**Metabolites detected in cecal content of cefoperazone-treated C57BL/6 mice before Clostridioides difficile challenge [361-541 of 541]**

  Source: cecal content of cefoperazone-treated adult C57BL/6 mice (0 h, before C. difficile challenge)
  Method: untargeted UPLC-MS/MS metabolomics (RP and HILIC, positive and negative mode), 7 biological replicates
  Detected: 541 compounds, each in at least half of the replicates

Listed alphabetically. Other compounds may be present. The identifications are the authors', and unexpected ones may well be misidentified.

  N-Acetylvaline
  N-alpha-Acetylornithine
  N-Carbamoylaspartic acid
  N-delta-Acetylornithine
  N-Formylmethionine
  N-Formylphenylalanine
  N-Glycolylneuraminic acid
  N-Methyl-GABA
  N-Methylglutamic acid
  N-Methylproline
  N-Monomethylarginine
  N1,N12-Diacetylspermine
  N1-Acetylspermine
  N1-Methyl-2-pyridone-5-carboxamide
  N2,N6-Diacetyllysine
  N2-Acetyllysine
  N6,N6,N6-Trimethyllysine
  N6,N6-Dimethyladenosine
  N6-Acetyllysine
  N6-Carbamoylthreonyladenosine
  N6-Carboxyethyllysine
  N6-Carboxymethyllysine
  N6-Formyllysine
  N6-Succinyladenosine
  Naringenin
  Naringenin 7-glucuronide
  Nervonic acid
  Nicotianamine
  Nicotinamide
  Nicotinamide riboside
  Nicotinic acid
  Nicotinic acid riboside
  Nonadecanoic acid
  O-Methyltyrosine
  O-Sulfotyrosine
  Oleic acid or Vaccenic acid
  Oleoyl ethanolamide
  Ornithine
  Orotic acid
  Orotidine
  Oxalic acid
  Palmitic acid
  Palmitoleic acid
  Palmitoyl ethanolamide
  Palmitoylcholine
  Pantothenic acid
  PC 16:0/16:0
  PC 16:0/16:1
  PC 16:0/18:0
  PC 16:0/18:1
  PC 16:0/18:2
  PC 16:0_18:3
  PC 16:0_20:4
  PC 16:1/18:2
  PC 18:0/18:1
  PC 18:0/18:2
  PC 18:0/20:4
  PC 18:0_18:0
  PC 18:1/18:2
  PC 18:2/18:2
  PC P-16:0/18:1
  PC P-16:0/18:2
  PC P-16:0/20:4
  PE 16:0/18:1
  PE 16:0/18:2
  PE 16:0/20:4
  PE 18:0/18:1
  PE 18:0/18:2
  PE 18:0/20:4
  PE 18:1/18:2
  PE 18:2_18:2
  PE P-16:0/18:1
  PE P-16:0/18:2
  PE P-16:0/20:4
  PE P-18:0/18:2
  PE P-18:0/20:4
  PE P-18:1/18:1
  Pentadecanoic acid
  Phe-Ala
  Phe-Gly
  Phenylalanine
  Phenyllactic acid
  Phenylpyruvic acid
  Pheophorbide A
  Phosphate
  Phosphocholine
  Phytosphingosine
  PI 18:0/20:4
  Picolinic acid
  Pinitol
  Pipecolic acid
  Pro-Hyp-Pro
  Proline
  Prolylglycine
  PS 18:0_18:1
  Pseudouridine
  Putrescine
  Pyridoxal
  Pyridoxamine
  Pyridoxine
  Pyroglutamic acid
  Pyroglutamine
  Pyrraline
  Pyruvic acid
  Quinic acid
  Quinolinic acid
  Raffinose
  Ribonic acid
  Ribose
  Ribulose or Xylulose
  S-Sulfocysteine
  Saccharopine
  Salicylic acid
  Sebacic acid
  Serine
  Serotonin
  Sinapic acid
  SM 18:0;O2/16:0
  SM 18:1;O2/14:0 or SM 16:1;O2/16:0
  SM 18:1;O2/18:0
  SM 18:1;O2/24:1 or SM 18:2;O2/24:0
  SM 34:1;O2
  SM 38:1;O2
  Soyasaponin I
  Soyasaponin II
  Soyasaponin III
  Spermidine
  Sphinganine
  Sphingosine
  Stachydrine
  Stearic acid
  Stearidonic acid
  Stearoyl ethanolamide
  Stigmasterol
  Suberic acid
  Succinimide
  Succinylcarnitine
  Sucrose
  Sulfate
  Syringic acid
  Tartaric acid
  Tartronic acid
  Taurine
  Tauro-alpha-muricholic acid
  Taurochenodeoxycholic acid
  Taurochenodeoxycholic acid sulfate
  Taurocholenate sulfate
  Taurocholic acid
  Taurohyodeoxycholic acid
  Tauromuricholic acid
  Tauroursodeoxycholic acid
  Tetradecanedioic acid
  Thiamine
  Thioproline
  Threonic acid
  Threonine
  Threonylphenylalanine
  Thymidine
  Thymine
  trans-4-Hydroxyproline
  Tricarballylic acid
  Trigonelline
  Trimethylamine N-oxide
  Tryptophan
  Tryptophylglycine
  Tyramine
  Tyrosine
  Tyrosylglycine
  Undecanedioic acid
  Uracil
  Urea
  Uric acid
  Urocanic acid
  Valine
  Valylglutamine
  Valylglycine
  Valylleucine
  Vanillin sulfate
  Xanthine
  Xanthurenic acid
  Xylose